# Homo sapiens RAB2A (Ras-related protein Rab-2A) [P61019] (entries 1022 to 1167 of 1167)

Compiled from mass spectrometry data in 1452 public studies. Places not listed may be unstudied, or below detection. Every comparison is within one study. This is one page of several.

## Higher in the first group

* cortical organoids (IDMA medium) vs undifferentiated iPSCs, in 10-week cortical organoids differentiated from human induced pluripotent stem cells vs human induced pluripotent stem cells (UCLiOO017-A-1 line): 3.5× (n=3)
* cortical organoids (BrainPhys medium) vs undifferentiated iPSCs, in 10-week cortical organoids differentiated from human induced pluripotent stem cells vs human induced pluripotent stem cells (UCLiOO017-A-1 line): 4× (n=3)
* 120 days of differentiation vs undifferentiated stem cells, in human neocortex-derived neuroepithelial stem cell cultures: 1.6× (n=2)
* embryoid body differentiation vs undifferentiated stem cells, in embryoid bodies differentiated from human HS980 embryonic stem cells vs human HS980 embryonic stem cells: 1.3× (n=3)
* CSC-enriched spheroids in serum-free 3D culture vs adherent parental cells in serum-containing medium, in human HCT116 colorectal cancer cells: 1.5× (n=3)
* MG132 vs DMSO in complete medium, in human HEK293T cells: 1.9× (n=4)
* MG132 vs DMSO in cysteine-free medium, in human HEK293T cells: 3.2× (n=4)
* MLN4924 vs DMSO in cysteine-free medium, in human HEK293T cells: 1.8× (n=4)
* PNPLA3-I148M vs wild-type PNPLA3, in human Hep3B hepatoma cells with endogenous PNPLA3 (HiBiT-tagged): 1.3× (n=8)
* day 12 of HC3X differentiation vs day 0 undifferentiated, in human induced pluripotent stem cells undergoing hepatogenic differentiation: 1.8× (n=4)
* day 20 of HC3X differentiation vs day 0 undifferentiated, in human induced pluripotent stem cells undergoing hepatogenic differentiation: 1.7× (n=4)
* poliovirus (4 h) vs mock, in polysomes isolated from human Huh7 cells: 1.8× (n=3)
* dengue virus 2 infection vs mock, in empty-vector control cells, in human Huh7.5 hepatoma cells transduced with lentivirus: 1.7× (n=5)
* replicative senescent vs proliferative, both ATP-supplemented, in NP-40-insoluble fraction of human IMR90 lung fibroblasts: 1.7× (n=4)
* induced hepatocytes vs iPSCs, both control, in induced hepatocytes differentiated from human iPSCs in culture vs human induced pluripotent stem cells: 2.5× (n=5)
* Ngn2-induced neurons (18 days) vs hiPSCs, in human hiPSC-derived Ngn2-induced neurons vs human hiPSCs: 2.6× (n=2)
* day 10 vs day 0 of neuronal differentiation, in H9 human embryonic stem cells differentiating into induced neurons by NGN2 induction: 1.4× (n=2)
* day 12 vs day 0 of neuronal differentiation, in H9 human embryonic stem cells differentiating into induced neurons by NGN2 induction: 1.4× (n=2)
* 9 days of differentiation vs undifferentiated iPSCs, in human iPSC-derived NGN2-induced glial-free excitatory neurons (igNeurons) differentiated from iPSCs: 3.1× (n=3)
* day 40 neurons vs undifferentiated iPSCs, in human iPSC-derived NGN2-induced glial-free excitatory neurons (igNeurons) differentiated from iPSCs: 5.9× (n=3)
* day 7 of neuronal induction vs undifferentiated iPSCs, in human iPSC-derived cells carrying doxycycline-inducible NGN2, cultured feeder-free: 2.3× (n=3)
* day 14 of neuronal induction vs undifferentiated iPSCs, in human iPSC-derived cells carrying doxycycline-inducible NGN2, cultured feeder-free: 2.9× (n=3)
* day 60 vs day 5 of maturation, wild type, in human iPSC-derived cardiomyocytes: 2.1× (n=3)
* day 60 vs day 5 of maturation, cTnC D65A mutant, in human iPSC-derived cardiomyocytes: 8.3× (n=3)
* day 17 of differentiation vs day 0, in human induced pluripotent stem cells differentiated into keratinocytes in culture: 3× (n=5)
* day 7 of neuronal differentiation vs undifferentiated iPSCs, in human KOLF2.1J iPSCs differentiated into neurons in culture: 3.9× (n=5)
* day 10 of neuronal differentiation vs undifferentiated iPSCs, in human KOLF2.1J iPSCs differentiated into neurons in culture: 4× (n=5)
* day 14 of neuronal differentiation vs undifferentiated iPSCs, in human KOLF2.1J iPSCs differentiated into neurons in culture: 4.8× (n=5)
* day 21 of neuronal differentiation vs undifferentiated iPSCs, in human KOLF2.1J iPSCs differentiated into neurons in culture: 5.1× (n=5)
* day 28 of neuronal differentiation vs undifferentiated iPSCs, in human KOLF2.1J iPSCs differentiated into neurons in culture: 5.8× (n=5)
* day 5 vs day 0 of doxycycline-induced NGN3 differentiation, in human NGN3-inducible iPSC-derived neurons (NGN3m line) differentiated in culture: 1.8× (n=3)
* day 5 vs day 3 of doxycycline-induced NGN3 differentiation, in human NGN3-inducible iPSC-derived neurons (NGN3m line) differentiated in culture: 1.7× (n=3)
* day 4 of differentiation vs day 0 iPSCs, in human Ff-I01 iPSCs differentiated into hepatocyte-like cells in 2D culture: 1.4× (n=2)
* day 7 of differentiation vs day 0 iPSCs, in human Ff-I01 iPSCs differentiated into hepatocyte-like cells in 2D culture: 2.1× (n=3)
* day 9 of differentiation vs day 0 iPSCs, in human Ff-I01 iPSCs differentiated into hepatocyte-like cells in 2D culture: 1.7× (n=3)
* day 11 of differentiation vs day 0 iPSCs, in human Ff-I01 iPSCs differentiated into hepatocyte-like cells in 2D culture: 1.9× (n=3); this study has 3 more such comparisons
* MYLIP knockdown vs non-targeting control, in lysosomes isolated by Lyso-IP from human K562 CRISPRi cells (total lysosomal extract): 1.4× (n=3)
* chromophobe renal cell carcinoma tumour vs adjacent healthy kidney tissue, in adjacent non-tumour kidney tissue from patients with chromophobe renal cell carcinoma: 3.3× (n=10)
* 10 nM R1881 vs ethanol vehicle, in human LNCaP cells grown in charcoal-stripped serum medium: 2× (n=3)
* day 15 of differentiation vs day 0, wild type, in human LUHMES cells differentiated towards neurons in culture: 3.4× (n=3)
* CL1-5 cell line vs CL1-0 cell line, in membrane proteins from human lung adenocarcinoma cell lines: 1.6× (n=3)
* TGF-β1 (10 days) vs untreated, in human MCF10A cells: 1.4× (n=2)
* palbociclib (7 days) vs DMSO, in serum-containing medium, in human MDA-MB-231 breast cancer cells: 1.5× (n=2)
* palbociclib (7 days) vs DMSO, serum-free medium for the last 24 h, in human MDA-MB-231 breast cancer cells: 1.3× (n=3)
* palbociclib (7 days) vs DMSO, in serum-free culture medium of human MDA-MB-231 breast cancer cells: 1.8× (n=3)
* CPYPP (10 µM, 24 h) vs untreated, in human MDA-MB-435 cells: 2× (n=2)
* formalin-fixed paraffin-embedded vs fresh frozen preservation, in WHO grade I meningioma tumour tissue from patients: 1.7× (n=8)
* day 21 neural stem cells vs day 0 iPSCs, in 3D neural stem cell spheroids derived from human SBAD2 iPSCs by neural induction vs human SBAD2 induced pluripotent stem cells: 1.6× (n=5)
* doxycycline-induced CDS2 knockout vs DMSO vehicle, in human OMM2.5 uveal melanoma cells expressing Cas9 with a doxycycline-inducible CDS2 sgRNA: 1.4× (n=3)
* day 8 vs day 0 of neuronal induction, 2D culture, in human ReNcell neural stem cells differentiated into neurons: 1.6× (n=2)
* day 18 vs day 0 of neuronal induction, 2D culture, in human ReNcell neural stem cells differentiated into neurons: 1.7× (n=2)
* day 8 vs day 0 of neuronal induction, 3D culture, in human ReNcell neural stem cells differentiated into neurons: 1.5× (n=2)
* day 18 vs day 0 of neuronal induction, 3D culture, in human ReNcell neural stem cells differentiated into neurons: 1.8× (n=2)
* retinoic acid (7 days) vs vehicle, in human SH-SY5Y neuroblastoma cells: 1.6× (n=3)
* retinoic acid in 10% FBS for 6 days vs undifferentiated, in human SH-SY5Y neuroblastoma cells: 1.8× (n=3)
* retinoic acid in 3% FBS for 6 days vs undifferentiated, in human SH-SY5Y neuroblastoma cells: 1.5× (n=3)
* 2 days after wounding vs 1 day after wounding, in full-thickness skin biopsies from leg wounds of healthy older adults: 1.6× (n=14)
* 7 days after wounding vs 1 day after wounding, in full-thickness skin biopsies from leg wounds of healthy older adults: 1.3× (n=14)
* FB23-2 (8 µM, 24 h) vs DMSO, in patient-derived SU-DIPGXIII diffuse midline glioma cells: 1.7× (n=3)
* hypoxia vs normoxia, both at pH 6.4, in human SW1222 colorectal cancer cells: 1.7× (n=3)
* Semliki Forest virus infection vs mock, in human THP-1 cells: 1.6× (n=4)
* TNF plus cycloheximide (4 h) vs before treatment, in culture supernatant of human THP-1 cells: 1.7× (n=4)
* TNF plus cycloheximide (24 h) vs before treatment, in culture supernatant of human THP-1 cells: 1.8× (n=4)
* PMA-differentiated M0 macrophages vs undifferentiated THP-1 monocytes, in PMA-differentiated human THP-1 macrophages vs human THP-1 cells: 1.8× (n=3)

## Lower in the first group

* SARS-CoV-2 infection vs mock, in primary human brain astrocytes cultured from healthy cortical tissue: 1.4× (n=3)
* EBV infection (4 days) vs uninfected, in primary B cells isolated from human peripheral blood and cultured: 1.8× (n=3)
* EBV infection (7 days) vs uninfected, in primary B cells isolated from human peripheral blood and cultured: 1.8× (n=3)
* LYSET knockout vs wild type, in lysosomes purified from human HEK293T cells: 1.5× (n=3)
* HNF4A DNA-binding domain deletion vs wild type, at day 9, in hepatic progenitor cells (day 9 of differentiation) derived from human embryonic stem cells: 1.7× (n=4)
* HNF4A DNA-binding domain deletion vs wild type, at day 16, in immature hepatocytes (day 16 of differentiation) derived from human embryonic stem cells: 1.7× (n=4)
* 25 µM mitragynine (24 h) vs DMSO vehicle, in human HT-29 colorectal adenocarcinoma cells: 1.9× (n=5)
* 50 µM mitragynine (24 h) vs DMSO vehicle, in human HT-29 colorectal adenocarcinoma cells: 1.6× (n=5)
* ATG12 knockout vs wild type, in day-12 induced neurons derived from human H9 embryonic stem cells: 1.5× (n=4)
* ATG12 knockout vs wild type, in human H9 embryonic stem cell-derived induced neurons at day 20 of differentiation: 1.4× (n=4)
* iPSC 201B7 vs parental dermal fibroblasts, in human induced pluripotent stem cells 201B7 vs human dermal fibroblasts HDF1388 in culture: 1.7× (n=3)
* passage 0 vs day 17 of differentiation, in human induced pluripotent stem cells differentiated into keratinocytes in culture: 1.6× (n=5)
* LPS (100 ng/ml, 4 h) vs unstimulated, in CD14+ monocytes purified from human peripheral blood and cultured 4 h in RPMI with 5% FCS: 2.2× (n=5)
* PAR2 agonist AC 264613 (100 µM, 3 h) vs untreated, in neutrophil extracellular traps released by human blood neutrophils: 4.2× (n=3)
* PC3 prostate cancer cells vs benign RWPE-1 cells, both in MEM, in human PC3 prostate cancer cells vs human RWPE-1 benign prostate epithelial cells: 2.3× (n=3)
* ST8Sia2 siRNA silencing vs transfection reagent alone, both infected with T. cruzi, in human SH-SY5Y neuroblastoma cells infected with Trypanosoma cruzi: 2× (n=3)
* DYRK1A shRNA vs scramble control, both with doxycycline for 72 h, in human U251 glioblastoma cells carrying doxycycline-inducible shRNA: 1.5× (n=3)

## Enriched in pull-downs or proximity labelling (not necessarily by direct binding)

* HA-SARS-CoV-2 ORF3 pull-down vs control pull-down, in anti-HA pull-downs from human A549 cells expressing HA-tagged viral proteins: 8× (n=4)
* calnexin-HA pull-down vs untagged-cell pull-down, mock-infected, in anti-HA pull-downs of ER-enriched post-mitochondrial fractions from human A549 cells: 2.9× (n=6)
* nanoparticle set B enrichment vs no nanoparticles, in human cerebrospinal fluid peptides in the flow-through of mixed-mode anion exchange glycopeptide enrichment: 3.8× (n=2)
* NDUFA9 pull-down vs mitochondrial-targeted control, empty vector, DMSO, in streptavidin pull-downs of mitochondrial fractions from human cultured cells expressing TurboID (BF) fusions: 2.6× (n=3)
* TXNDC15-GFP pull-down vs control IP, in GFP pull-downs from human cultured epithelial cells: 5.6× (n=2)
* CD47 delta TM pull-down vs control vector, in anti-HA pull-downs from human glioblastoma cells: quantified only in CD47 delta TM (n=4)
* HA lysosome IP vs FLAG control IP, both DMSO-treated, in lysosome immunoprecipitates (LysoIP, HA-tagged) from patient-derived glioblastoma stem-like cells vs FLAG-tag control immunoprecipitates from patient-derived glioblastoma stem-like cells: 2.7× (n=4)
* anti-Protrudin immunoprecipitation vs no-antibody control, in immunoprecipitates from DSP-crosslinked human HCT116 cells: quantified only in Protrudin IP (n=3)
* RIPK2-miniTurbo pull-down vs GFP-miniTurbo, both DMSO, in streptavidin pull-downs of miniTurbo proximity labelling in human Flp-In T-REx 293 cells: 2.4× (n=3)
* FLAG-TOM20 pull-down vs control pull-down, in anti-FLAG pull-downs of mitochondria from human HEK293 Flp-In T-REx cells: 3.4× (n=4)
* TMEM192-3xHA vs TMEM192-2xFLAG IP, in parental cells, in lysosome immunoprecipitations from human 293T cells expressing tagged TMEM192: 3.2× (n=4)
* TMEM192-3xHA vs TMEM192-2xFLAG IP, in TECPR2 mutant cells, in lysosome immunoprecipitations from human 293T cells expressing tagged TMEM192: 3.4× (n=4)
* lysosomal APEX2 (LAMP1) vs cytosolic APEX2 (NES), in streptavidin pull-downs of APEX2-biotinylated proteins from human HEK293T cells: 2.7× (n=3)
* late endosome/lysosome APEX2 (LAMTOR1) vs cytosolic APEX2 (NES), in streptavidin pull-downs of APEX2-biotinylated proteins from human HEK293T cells: 3.9× (n=3)
* TOMM22-FLAG pull-down vs empty vector pull-down, both after tBu-PhoX crosslinking, in anti-FLAG pull-downs from mitochondria of human HEK293T cells: 2.8× (n=5)
* mEGFP-SEC22B pull-down vs mEGFP alone pull-down, in GFP-Trap pull-downs from lentivirally transduced human HUVECs: quantified only in SEC22B-GFP (n=3)
* GFP-TSPN6 pull-down vs GFP alone, in anti-GFP pull-downs from human MCF-7 cells overexpressing GFP-tagged proteins vs anti-GFP pull-downs from human MCF-7 cells overexpressing GFP: 7.8× (n=4)
* StcE E447D pull-down vs unenriched lysate, in StcE E447D mucin pull-downs from human OVCAR-3 ovarian cancer cell lysate vs human OVCAR-3 ovarian cancer cell lysate: 22× (n=3)
* OP-1 probe (10 µM) vs null probe (20 µM), in biotin-azide Neutravidin pull-downs of photo-crosslinked probe-labelled proteins from human SJSA-1 cells: 2.1× (n=4)
* PP-2 probe (5 µM) vs null probe (20 µM), in biotin-azide Neutravidin pull-downs of photo-crosslinked probe-labelled proteins from human SJSA-1 cells: 3.1× (n=4)
* OB-b3 probe vs parent compound OB-b alone, in streptavidin-type (NeutrAvidin) enrichment of probe-labelled proteins from human SJSA-1 cells: quantified only in probe (n=4)

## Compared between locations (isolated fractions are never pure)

* embryonal carcinoma cells vs foreskin fibroblasts, in Homo sapiens: 2.2× lower (n=3)
* late vs early endosomes, infected without amphotericin B, in Homo sapiens A549 cells: 1.6× higher (n=3)
* primary adipocytes vs stromal vascular fraction, in Homo sapiens: 3.3× higher (n=7)
* membrane/organelle fraction vs cytosol, resting cells, in Homo sapiens CD4+ T cells: 4.2× higher (n=3)
* DCX-YFP high vs DCX-YFP negative cells, time point 1, in FACS-sorted cells from human cerebral organoids carrying a DCX-YFP reporter: 1.8× higher (n=3)
* DCX-YFP positive vs negative cells, time point 2, in FACS-sorted cells from human cerebral organoids carrying a DCX-YFP reporter: 3.1× higher (n=3)
* nucleus vs cytoplasm in mock-infected cells, in Homo sapiens cultured cells: 5.7× lower (n=4)
* exomeres vs extracellular vesicle pellet, 2D culture, in conditioned medium of human DiFi colorectal cancer cells: 5.1× lower (n=3)
* supermeres vs extracellular vesicle pellet, 2D culture, in conditioned medium of human DiFi colorectal cancer cells: 3.7× lower (n=3)
* supermeres vs extracellular vesicle pellet, 3D culture, in conditioned medium of human DiFi colorectal cancer cells: quantified only in EV pellet 3D (n=3)
* non-vesicular fraction vs small EVs, in conditioned medium of human DiFi colorectal cancer cells grown in a 3D hollow-fiber bioreactor: quantified only in Small EVs (n=4)
* embryonic stem cells vs foreskin fibroblasts, in Homo sapiens: 1.8× lower (n=3)
* fibroblasts vs embryonic stem cells, in Homo sapiens: 2.3× higher (n=3)
* fibroblastic foci vs IPF alveoli, in laser-capture microdissected formalin-fixed lung tissue from humans: 3.6× higher (n=12)
* fibroblasts vs iPSCs, in Homo sapiens: 2.2× higher (n=3)
* foreskin fibroblasts vs H9 embryonic stem cells, in Homo sapiens: 2.2× higher (n=3)
* foreskin fibroblasts vs HS980 embryonic stem cells, in Homo sapiens: 1.8× higher (n=3)
* nuclear vs cytoplasmic fraction, mock-infected, in Homo sapiens foreskin fibroblasts: 3.5× lower (n=3)
* tumor cell regions vs cancer-associated fibroblast regions, in Homo sapiens: 1.9× higher (n=3)
* nuclear fraction vs cytoplasmic fraction, in Homo sapiens HEK293F cells: 2.6× lower (n=4)
* microsomes vs cell lysate, in human HEK293T cells expressing cleavable epitope-tagged REEP5: 2.9× higher (n=3)
* microsomes vs cell lysate, in human HEK293T cells expressing cleavable epitope-tagged SEC61b: 2.3× higher (n=3)
* HepG2 cells vs PH5CH hepatocytes, in Homo sapiens: 1.6× lower (n=3)
* HT-29 cells vs iPSCs, in Homo sapiens: 1.5× higher (n=3)
* 100,000 g pellet vs 10,000 g pellet, in extracellular vesicles from conditioned medium of human Jurkat cells: 2.2× higher (n=3)
* liver sinusoidal endothelial cells vs hepatocytes, in Homo sapiens: 3.7× lower (n=3)
* low-density vs normal-density neutrophils, both from G-CSF-treated donors, in Homo sapiens: 2× lower (n=6)
* MCF-7 vs HEK293 cells, in Homo sapiens: 2.1× higher (n=3)
* MoVes vs small EVs, in extracellular vesicles from human MDA-MB-231 breast cancer cells: 1.5× higher (n=3)
* monocytes vs CD8+ T cells, in Homo sapiens: 4.5× higher (n=4)
* hSYN1::dTomato+ neurons vs SOX2::EGFP+ progenitors at day 40, in Homo sapiens: 1.8× higher (n=3)
* hSYN1::dTomato+ neurons vs SOX2::EGFP+ progenitors at day 60, in Homo sapiens: 1.7× higher (n=3)
* hSYN1::dTomato+ neurons vs SOX2::EGFP+ progenitors at day 90, in Homo sapiens: 1.5× higher (n=3)
* hSYN1::dTomato+ neurons vs SOX2::EGFP+ progenitors at day 120, in Homo sapiens: 1.4× higher (n=3)
* islets vs exocrine tissue, non-pregnant, in Homo sapiens: 1.6× higher (n=6)
* RKO cells vs iPSCs, in Homo sapiens: 2× higher (n=3)
* small extracellular vesicles vs cell lysate, in human SW480 colorectal cancer cells: 2× higher (n=3)
* large extracellular vesicles vs cell lysate, in human SW480 colorectal cancer cells: 1.5× higher (n=3)
* small extracellular vesicles vs cell lysate, in human SW620 colorectal cancer cells: 1.6× higher (n=3)
* large extracellular vesicles vs cell lysate, in human SW620 colorectal cancer cells: 1.6× higher (n=3)
* extracellular vesicles vs whole cell lysate, in Homo sapiens trophectoderm stem cells: 1.9× higher (n=6)
* whole adipose tissue vs stromal vascular fraction, in Homo sapiens: 1.6× higher (n=7)

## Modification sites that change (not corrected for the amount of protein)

* S70 phosphorylation (P61019): 30 min anti-IgM stimulation vs unstimulated, both with DMSO solvent, in human BL-2 Burkitt lymphoma cells: 2.4× higher (n=2)
* Y3 phosphorylation (P61019): brigatinib (2.5 µM, 1 h) vs untreated, in human OVCAR-8 ovarian cancer cells: 1.9× lower (n=3)